## gpmA, 2,3-bisphosphoglycerate-dependent phosphoglycerate mutase in Zymomonas mobilis

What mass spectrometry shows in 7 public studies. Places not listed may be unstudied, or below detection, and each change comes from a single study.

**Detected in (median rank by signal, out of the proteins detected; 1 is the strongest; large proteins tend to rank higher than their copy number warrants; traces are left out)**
cultured cells — no. 18 of 1500 (7 studies, 17 to 26)

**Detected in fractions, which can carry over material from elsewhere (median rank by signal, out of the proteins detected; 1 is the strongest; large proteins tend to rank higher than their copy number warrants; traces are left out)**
cultured cells, culture medium — no. 15 of 1200 (1 study)

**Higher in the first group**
Zymomonas mobilis ZM4 cultures grown anaerobically; 100% hydrolysate vs minimal medium: 1.7-fold (n=3)